## Dmel\CG6733 (N-acyl-aliphatic-L-amino acid amidohydrolase), Drosophila melanogaster

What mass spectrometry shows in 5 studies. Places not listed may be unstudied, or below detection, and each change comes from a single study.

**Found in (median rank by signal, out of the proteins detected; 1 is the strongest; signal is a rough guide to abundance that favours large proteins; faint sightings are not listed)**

- whole body: no. 1500 of 4300 (2 studies, 700 to 2400)
- prepupa: no. 2900 of 6900 (1 study)

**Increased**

- POLγ exonuclease-deficient mtDNA mutator vs tamas wild-type control [fat body of third instar Drosophila melanogaster larvae]: 2.8x (n=4)
- P. entomophila infection (6 h) vs uninfected [dissected guts of adult male Drosophila melanogaster]: 2.4x (n=5)
- P. entomophila infection (16 h) vs uninfected [dissected guts of adult male Drosophila melanogaster]: 2x (n=5)
- P. entomophila infection (16 h) vs uninfected [dissected guts of adult female Drosophila melanogaster]: 2.4x (n=5)
- heterozygous tim14 mutation vs mtDNA mutator alone [whole third instar Drosophila melanogaster larvae]: 1.7x (n=4)

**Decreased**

- Lsp2 RNAi vs lacZ RNAi control [adult female Drosophila melanogaster at day 4]: 1.7x (n=6)